== Plasma steroids in pregnant Sprague-Dawley rats exposed to DEHP versus controls ==

Pregnant Sprague-Dawley rats on a control diet were exposed to the plasticizer di(2-ethylhexyl) phthalate (DEHP) or left unexposed, and maternal plasma was measured with a targeted steroid panel. DEHP is hydrolysed to mono(2-ethylhexyl) phthalate (MEHP), an endocrine-active metabolite that was also measured.

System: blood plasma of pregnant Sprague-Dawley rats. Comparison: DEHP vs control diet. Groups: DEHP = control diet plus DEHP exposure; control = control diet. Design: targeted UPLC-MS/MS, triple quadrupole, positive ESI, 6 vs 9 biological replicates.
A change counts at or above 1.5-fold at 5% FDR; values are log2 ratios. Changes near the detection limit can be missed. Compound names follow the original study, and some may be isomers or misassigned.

Of 14 compounds tested, 1 was higher and none lower in “DEHP” than in “control”.

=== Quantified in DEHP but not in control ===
• Mono(2-ethylhexyl) phthalate | 6/6 replicates

Circulating MEHP was detected only in exposed dams, confirming systemic exposure. No steroid in the panel passed the threshold for change.